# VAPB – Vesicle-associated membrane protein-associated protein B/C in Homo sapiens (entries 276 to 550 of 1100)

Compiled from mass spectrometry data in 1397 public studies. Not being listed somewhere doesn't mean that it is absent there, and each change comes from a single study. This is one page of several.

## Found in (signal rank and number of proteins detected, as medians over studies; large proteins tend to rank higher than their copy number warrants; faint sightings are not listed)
• LX-2 cells: rank 1200 of 7300 (2 studies, 840 to 1500)
• striatum: rank 400 of 840 (1 study)
• induced neurons: rank 1100 of 5900 (5 studies, 660 to 1800)
• cortical organoids: rank 970 of 4900 (4 studies, 590 to 1600)
• C3A cells: rank 820 of 3400 (1 study)
• Ramos cells: rank 1100 of 6600 (3 studies, 450 to 1800)
• KM12C cells: rank 1200 of 6800 (1 study)
• A549-hACE2 cells (Homo sapiens with Severe acute respiratory syndrome coronavirus 2): rank 1100 of 6700 (1 study)
• endometrial organoids: rank 460 of 1100 (1 study)
• dermal fibroblasts: rank 1000 of 5300 (10 studies, middle half 770 to 1200)
• A549-hACE2 cells: rank 1200 of 6700 (1 study)
• HT-29 cells: rank 1200 of 7100 (6 studies, 230 to 1300)
• urothelial tumor cells: rank 860 of 3700 (1 study)
• HEK293A cells: rank 940 of 4400 (1 study)
• A549 cells (Homo sapiens with Influenza A virus): rank 1200 of 7100 (4 studies, 770 to 1300)
• Mast97 cells: rank 1300 of 8700 (1 study)
• kidney tubulointerstitium: rank 1200 of 6800 (1 study)
• LNCaP cells: rank 1000 of 5000 (8 studies, middle half 800 to 1200)
• glioblastoma cells: rank 860 of 3600 (7 studies, 750 to 1600)
• ovarian clear cell carcinoma cells: rank 1100 of 6100 (1 study)
• bronchial epithelial cells (Homo sapiens with Severe acute respiratory syndrome coronavirus 2): rank 1100 of 5400 (1 study)
• iPSC-derived astrocytes: rank 1200 of 6800 (4 studies, 520 to 2000)
• heart: rank 850 of 3500 (4 studies, 540 to 970)
• melanoma tumor: rank 750 of 2700 (1 study)
• HEK293T cells (Homo sapiens with Human immunodeficiency virus 2): rank 420 of 820 (1 study)
• HFF-1 cells (Homo sapiens with Human betaherpesvirus 5): rank 1000 of 5100 (1 study)
• Purkinje cells: rank 850 of 3400 (1 study)
• JHOC-5 cells: rank 1200 of 6900 (2 studies, 1100 to 1400)
• HEK293T cells: rank 1000 of 4900 (47 studies, middle half 810 to 1300)
• prefrontal cortex: rank 590 of 1600 (3 studies, 460 to 670)
• kidney tubular epithelial cells: rank 1400 of 9200 (1 study)
• Huh7 xenograft tumor (Homo sapiens with Mus musculus): rank 970 of 4400 (1 study)
• gingival epithelial cells: rank 500 of 1100 (1 study)
• colorectal tumor: rank 1100 of 5100 (4 studies, 720 to 2100)
• 22Rv1 cells: rank 1100 of 5100 (9 studies, middle half 690 to 1400)
• brain: rank 1000 of 4700 (5 studies, 620 to 1400)
• colon goblet cells: rank 1200 of 6800 (1 study)
• A549 cells (Homo sapiens with Influenza B virus): rank 1100 of 5300 (1 study)
• oral squamous cell carcinoma: rank 1000 of 4600 (1 study)
• MKL-1 cells (Homo sapiens with Merkel cell polyomavirus): rank 940 of 3900 (1 study)
• myoblasts (Homo sapiens with Zika virus): rank 860 of 3300 (1 study)
• intestinal organoid monolayers (Homo sapiens with microbial community): rank 1200 of 6300 (1 study)
• cervical squamous cell carcinoma cells: rank 1200 of 6300 (1 study)
• sensorimotor cortex: rank 850 of 3200 (1 study)
• Ewing sarcoma cells: rank 1300 of 7300 (1 study)
• VL-17A cells: rank 1200 of 6100 (1 study)
• exocrine pancreas: rank 1100 of 5800 (2 studies, 1100 to 1200)
• Ishikawa cells: rank 1100 of 5400 (2 studies, 960 to 1200)
• synovial fibroblasts: rank 960 of 4100 (2 studies, 470 to 1500)
• U2OS cells: rank 1000 of 4800 (20 studies, middle half 930 to 1300)
• HT-1080 cells: rank 1100 of 5000 (5 studies, 970 to 1700)
• HUVEC-CS cells: rank 1200 of 5900 (1 study)
• KGN cells: rank 970 of 4100 (3 studies, 890 to 1200)
• SH-SY5Y cells: rank 1300 of 7300 (14 studies, middle half 1000 to 1400)
• jejunal enteroids: rank 1200 of 6700 (1 study)
• heart left ventricle: rank 840 of 3100 (5 studies, 730 to 1200)
• BEAS-2B cells: rank 1100 of 5100 (2 studies, 1000 to 1200)
• A549 cells: rank 1200 of 6200 (31 studies, middle half 1100 to 1600)
• KCNR cells: rank 1400 of 8700 (1 study)
• HK-2 cells: rank 1000 of 4600 (2 studies, 410 to 1700)
• SK-MEL-2 cells: rank 1200 of 6600 (1 study)
• pancreatic islets: rank 1100 of 4700 (3 studies, 980 to 1100)
• IMR-32 cells: rank 870 of 3200 (1 study)
• coronary artery smooth muscle cells: rank 930 of 3600 (2 studies, 910 to 940)
• honeycomb cyst airway: rank 920 of 3500 (1 study)
• microglia: rank 1300 of 7200 (1 study)
• anterior lens capsule: rank 1100 of 5500 (1 study)
• glioblastoma tumor: rank 870 of 3100 (1 study)
• OE19 cells: rank 890 of 3200 (1 study)
• GAMG cells: rank 1300 of 7000 (2 studies)
• SK-N-BE(2) cells (Homo sapiens with Human alphaherpesvirus 3): rank 1200 of 5600 (1 study)
• embryonic stem cells: rank 1300 of 7100 (6 studies, 870 to 2400)
• KM12L4a cells: rank 1200 of 5600 (1 study)
• SK-N-BE(2)-C cells: rank 1100 of 4700 (1 study)
• fibroblasts (Homo sapiens with human cytomegalovirus): rank 1300 of 6600 (1 study)
• hepatocyte-like cells: rank 900 of 3300 (1 study)
• aortic endothelial cells: rank 1200 of 6100 (2 studies, 920 to 1600)
• induced pluripotent stem cells: rank 1400 of 7200 (19 studies, middle half 1100 to 1700)
• trophectoderm-like cells: rank 1500 of 8600 (1 study)
• small intestine epithelium: rank 480 of 890 (1 study)
• myoblasts: rank 930 of 3400 (1 study)
• A-498 cells: rank 1200 of 5300 (2 studies, 1000 to 1300)
• ChiPS4 cells: rank 990 of 3900 (1 study)
• NT2-D1 cells: rank 1100 of 4800 (1 study)
• RT-112 cells: rank 820 of 2600 (1 study)
• ovarian tumor: rank 1400 of 7300 (3 studies, 1100 to 2100)
• MO3.13 cells: rank 730 of 2000 (2 studies, 390 to 1100)
• blood: rank 940 of 3400 (1 study)
• MRC-5 cells (Homo sapiens with Simian adenovirus Y25 with Severe acute respiratory syndrome coronavirus 2): rank 1200 of 5900 (1 study)
• craniopharyngioma: rank 970 of 3600 (1 study)
• H1944 cells: rank 830 of 2700 (1 study)
• A673 cells: rank 1200 of 5900 (2 studies, 1100 to 1400)
• A1847 cells: rank 1100 of 4400 (1 study)
• cerebral organoids: rank 1200 of 5400 (9 studies, middle half 1000 to 1300)
• red blood cells: rank 380 of 550 (1 study)
• MKN cells: rank 770 of 2200 (1 study)
• HEK293 cells: rank 1300 of 5900 (49 studies, middle half 1000 to 1700)
• RKO cells: rank 1200 of 5600 (8 studies, middle half 1000 to 1400)
• Panc-1 cells: rank 1300 of 6600 (5 studies, 840 to 1500)
• T2 cells: rank 1100 of 4700 (1 study)
• MCF10A cells: rank 1100 of 4500 (10 studies, middle half 820 to 1600)
• HEK293T cells (Homo sapiens with Human immunodeficiency virus 1): rank 490 of 890 (1 study)
• endothelial colony forming cells: rank 1500 of 8300 (1 study)
• retina: rank 1100 of 4100 (2 studies, 630 to 1500)
• RC-K8 cells: rank 1500 of 7800 (1 study)
• MEG-01 cells: rank 1400 of 7300 (2 studies, 770 to 2100)
• dermal microvascular endothelial cells: rank 1400 of 6700 (2 studies, 940 to 1800)
• NCH82 cells: rank 850 of 2600 (1 study)
• fibroblasts (Homo sapiens with Human betaherpesvirus 5): rank 1400 of 6900 (1 study)
• imBMEP-A cells: rank 990 of 3500 (1 study)
• lung adenocarcinoma cells: rank 1400 of 7100 (2 studies, 1300 to 1500)
• EGI-1 cells: rank 1300 of 5800 (1 study)
• HBEC3-KT cells: rank 1100 of 4600 (1 study)
• colorectal adenoma: rank 1200 of 5200 (2 studies)
• middle temporal gyrus: rank 960 of 3200 (1 study)
• lentoid bodies: rank 1600 of 8700 (1 study)
• JJN-3 cells: rank 1500 of 8400 (1 study)
• head and neck squamous cell carcinoma tumor: rank 1600 of 9200 (1 study)
• OKF6/TERT1 cells: rank 1100 of 4100 (1 study)
• NB1 cells: rank 1500 of 8300 (2 studies, 1300 to 1700)
• kidney cortex: rank 1200 of 4600 (2 studies, 990 to 1300)
• SCC13 cells: rank 1100 of 4400 (1 study)
• paraganglioma: rank 990 of 3500 (1 study)
• pancreatic tumor: rank 1200 of 5100 (4 studies, 1100 to 1300)
• Capan-2 cells: rank 1000 of 3700 (2 studies)
• ARPE-19 cells: rank 1400 of 6600 (2 studies, 1200 to 1500)
• HMEC-1 cells: rank 980 of 3300 (1 study)
• amnion: rank 780 of 2100 (1 study)
• CD4+ CAR-T cells: rank 1200 of 5100 (1 study)
• lung microvascular endothelial cells: rank 1100 of 4600 (1 study)
• Kasumi-1 cells: rank 1200 of 5200 (2 studies, 860 to 1600)
• KURAMOCHI cells: rank 1200 of 5100 (1 study)
• embryoid bodies: rank 1400 of 7200 (1 study)
• HPDE cells: rank 860 of 2500 (1 study)
• iPSC-derived cardiomyocytes: rank 1200 of 4600 (8 studies, middle half 630 to 1300)
• AGS cells: rank 1200 of 5300 (3 studies, 1100 to 1400)
• PC-3 cells: rank 1300 of 5800 (10 studies, middle half 1100 to 1500)
• alveolar type 2 epithelial cells: rank 870 of 2600 (1 study)
• dermal lymphatic endothelial cells: rank 1200 of 4600 (1 study)
• cholangiocytes: rank 1500 of 7500 (1 study)
• intestinal epithelial cell monolayers: rank 1300 of 5500 (1 study)
• HMy2.C1R cells: rank 1500 of 7700 (1 study)
• HPAC cells: rank 1100 of 4300 (2 studies, 1000 to 1200)
• LPS141 cells: rank 1400 of 6600 (1 study)
• pleura: rank 1300 of 5500 (1 study)
• testis: rank 1100 of 3900 (2 studies, 1000 to 1100)
• colon: rank 1100 of 4300 (8 studies, middle half 940 to 1400)
• lung: rank 1100 of 4000 (8 studies, middle half 980 to 1300)
• Panc 10.05 cells: rank 1300 of 5500 (1 study)
• HEK293 Flp-In cells: rank 1600 of 8400 (1 study)
• SNU-423 cells: rank 1400 of 6600 (1 study)
• colon mucosa: rank 1100 of 4200 (3 studies, 1100 to 1400)
• NIH:OVCAR-3 cells: rank 1200 of 4900 (1 study)
• breast: rank 1300 of 5900 (3 studies, 830 to 1600)
• jejunal mucosa: rank 1400 of 6400 (1 study)
• CD4+ T cells: rank 1500 of 7700 (2 studies, 420 to 2700)
• hTERT-BJ-5ta fibroblasts: rank 840 of 2300 (1 study)
• meibomian gland carcinoma cells: rank 1100 of 3800 (1 study)
• A549-ACE2 cells (Homo sapiens with Severe acute respiratory syndrome coronavirus 2): rank 1300 of 5700 (3 studies, 970 to 1500)
• primary hepatocytes: rank 1200 of 4900 (3 studies, 880 to 1600)
• oral squamous cell carcinoma tissue: rank 720 of 1700 (1 study)
• SUM159PT cells: rank 1300 of 5600 (5 studies, 960 to 3000)
• ileum: rank 1000 of 3500 (1 study)
• left atrial appendage: rank 820 of 2200 (1 study)
• RS4;11 cells: rank 1400 of 5800 (1 study)
• A2780 cells: rank 1500 of 7300 (3 studies, 1200 to 3700)
• MDA-MB-231 cells: rank 1200 of 4300 (36 studies, middle half 850 to 1500)
• midbrain organoids: rank 1200 of 4400 (2 studies)
• lateral ganglionic eminence: rank 500 of 770 (1 study)
• epidermal keratinocytes: rank 1000 of 3400 (2 studies, 780 to 1300)
• mesenchymal stem cells: rank 1200 of 4800 (4 studies, 1100 to 2200)
• HCT116 cells: rank 1300 of 5300 (31 studies, middle half 1100 to 1500)
• adipocytes: rank 1100 of 3700 (2 studies, 1000 to 1200)
• stratum corneum: rank 1100 of 3500 (1 study)
• DLD-1 cells: rank 1100 of 3800 (9 studies, middle half 760 to 1500)
• HFFF-TERT fibroblasts (Homo sapiens with Vaccinia virus): rank 1500 of 6900 (2 studies, 1200 to 1800)
• NCI-H292 cells: rank 1400 of 6000 (1 study)
• kidney tubules: rank 1300 of 5000 (1 study)
• astrocytes: rank 1100 of 4000 (3 studies, 700 to 1500)
• blood outgrowth endothelial cells: rank 1700 of 8300 (1 study)
• Jurkat cells: rank 1400 of 6200 (17 studies, middle half 980 to 1800)
• U251 cells: rank 1300 of 5400 (3 studies, 1100 to 1700)
• lung tumor: rank 1300 of 4700 (5 studies, 1000 to 1900)
• MNT-1 cells: rank 1400 of 5800 (2 studies, 1100 to 1700)
• nasal epithelium ALI culture (Homo sapiens with Severe acute respiratory syndrome coronavirus 2): rank 1200 of 4300 (1 study)
• NLF cells: rank 1100 of 3600 (1 study)
• NCI-H23 cells: rank 1400 of 6100 (2 studies, 1100 to 1700)
• renal proximal tubular epithelial cells: rank 1600 of 7500 (1 study)
• cardiac endothelial cells: rank 1700 of 8400 (1 study)
• iPSC-derived cortical neurons: rank 1400 of 5500 (2 studies, 1200 to 1600)
• GP2d cells: rank 1500 of 6200 (1 study)
• neural stem cell spheroids: rank 950 of 2600 (1 study)
• HFFF-TERT fibroblasts: rank 1500 of 6900 (2 studies, 1300 to 1800)
• nasal epithelium ALI culture: rank 1200 of 4300 (1 study)
• rectal cancer: rank 1200 of 4000 (1 study)
• Ewing sarcoma xenograft tumors (Homo sapiens with Mus musculus): rank 1400 of 5600 (1 study)
• prostate tumor orthograft (Homo sapiens with Mus musculus): rank 1000 of 3000 (1 study)
• pancreatic cancer cell lines: rank 1100 of 3500 (1 study)
• fibroblasts (Homo sapiens with Murine respirovirus): rank 1600 of 7300 (1 study)
• ME-1 cells: rank 1400 of 5800 (1 study)
• epiretinal membrane: rank 640 of 1200 (1 study)
• H460 cells: rank 1300 of 4800 (2 studies, 610 to 2000)
• liver endothelial cells: rank 1700 of 8400 (1 study)
• peripheral blood mononuclear cells: rank 1500 of 6100 (4 studies, 1100 to 3200)
• renal proximal tubular epithelial cells (Homo sapiens with BK polyomavirus): rank 1600 of 7500 (1 study)
• colon organoids: rank 1100 of 3300 (3 studies, 700 to 1200)
• T24 cells: rank 1400 of 5700 (3 studies, 660 to 1900)
• articular chondrocytes: rank 1600 of 7200 (1 study)
• transplanted colon organoids: rank 1300 of 4700 (1 study)
• bone marrow mesenchymal stromal cells: rank 1300 of 4800 (2 studies)
• DU145 cells: rank 1500 of 6200 (2 studies, 1300 to 1700)
• cortical plate: rank 970 of 2600 (1 study)
• LN-18 cells: rank 910 of 2300 (1 study)
• A549 cells (Homo sapiens with Human adenovirus C serotype 5): rank 1400 of 5600 (1 study)
• LS180 cells: rank 2000 of 11000 (1 study)
• Hs 766T cells: rank 1000 of 2700 (1 study)
• white matter: rank 980 of 2600 (5 studies, 660 to 1600)
• right ventricle myocardium: rank 990 of 2600 (1 study)
• cytotrophoblast progenitor cells: rank 1000 of 2900 (1 study)
• visceral adipose tissue: rank 920 of 2300 (3 studies, 820 to 1000)
• trophectoderm stem cells: rank 1100 of 3000 (1 study)
• air-liquid interface bronchial epithelial cultures (Homo sapiens with Rhinovirus C): rank 850 of 1900 (1 study)
• SK-HEP-1 cells: rank 1200 of 3600 (1 study)
• SK-N-SH cells (Homo sapiens with Japanese encephalitis virus): rank 1100 of 3200 (1 study)
• AsPC-1 cells: rank 1200 of 4000 (3 studies, 1100 to 1400)
• differentiated SH-SY5Y cells: rank 710 of 1300 (1 study)
• pancreatic duct-like organoids: rank 1400 of 5200 (2 studies, 1200 to 1700)
• MOLT-4 cells: rank 1500 of 5600 (2 studies, 1300 to 1600)
• MDA-MB-415 cells: rank 1200 of 4000 (1 study)
• olfactory neuroepithelial cells: rank 1100 of 2900 (1 study)
• liver metastasis: rank 1700 of 7000 (1 study)
• stem cell-derived cardiomyocyte aggregates: rank 1200 of 4000 (1 study)
• lung endothelial cells: rank 1800 of 8500 (1 study)
• pancreatic tumor epithelium: rank 1100 of 3200 (1 study)
• CHLA-266 cells: rank 1000 of 2700 (1 study)
• T cells: rank 1300 of 4400 (4 studies, 760 to 1900)
• pancreas: rank 1200 of 3600 (6 studies, 620 to 1600)
• A549-ACE2 cells: rank 1500 of 5700 (3 studies, 1000 to 1600)
• liver microtissues: rank 720 of 1300 (1 study)
• HFFF-TERT fibroblasts (Homo sapiens with Human betaherpesvirus 5): rank 1700 of 7000 (2 studies, 1400 to 1900)
• WPMY-1 cells: rank 1100 of 3100 (1 study)
• SK-N-SH cells: rank 1100 of 3300 (1 study)
• ovarian carcinoma: rank 1300 of 4400 (1 study)
• sputum: rank 1000 of 2600 (1 study)
• hepatic progenitor cells: rank 1200 of 3400 (1 study)
• NCM460 cells: rank 740 of 1300 (1 study)
• skin organoid epidermis: rank 1700 of 7100 (1 study)
• tumor pericytes: rank 1500 of 5600 (1 study)
• cerebellar cortex: rank 680 of 1100 (2 studies, 410 to 960)
• SK-N-SH cells (Homo sapiens with West Nile virus): rank 1100 of 3200 (1 study)
• melanoma: rank 1700 of 7300 (3 studies, 880 to 3100)
• pancreatic ductal adenocarcinoma cells: rank 770 of 1400 (1 study)
• endometrium: rank 1300 of 4000 (1 study)
• kidney endothelial cells: rank 1900 of 8500 (1 study)
• EA.hy926 cells: rank 1800 of 7900 (2 studies, 1600 to 2000)
• IGROV1 cells: rank 1500 of 5200 (1 study)
• Tig120 fibroblasts: rank 1200 of 3500 (1 study)
• brain endothelial cells: rank 1900 of 8500 (1 study)
• OCI cells: rank 1100 of 2900 (1 study)
• MD55A3 cells: rank 1800 of 7700 (1 study)
• MDA-MB-468 cells: rank 1500 of 5600 (5 studies, 960 to 3300)
• HPNE cells: rank 1400 of 4900 (1 study)
• brainstem: rank 1300 of 4000 (1 study)
• HAP1 cells: rank 1700 of 7100 (10 studies, middle half 1400 to 1900)
• esophagus: rank 1200 of 3400 (5 studies, 820 to 1700)
• H226 cells: rank 1200 of 3100 (1 study)
• SaOS-2 cells: rank 1500 of 5400 (2 studies, 880 to 2200)
• testicular peritubular cells: rank 1100 of 2600 (2 studies, 530 to 1600)
• A549 cells (Homo sapiens with Severe acute respiratory syndrome coronavirus 2): rank 1300 of 4100 (4 studies, 910 to 1800)
• metastatic pancreatic ductal adenocarcinoma tumor: rank 1700 of 7000 (1 study)
• neutrophils: rank 1200 of 3200 (3 studies, 1100 to 1400)
• iPSC-derived midbrain progenitor cells: rank 1700 of 6700 (1 study)
• Huh-7 Lunet cells: rank 1100 of 2700 (1 study)
• frontal lobe: rank 1100 of 3000 (1 study)
• Caki-2 cells: rank 1200 of 3300 (1 study)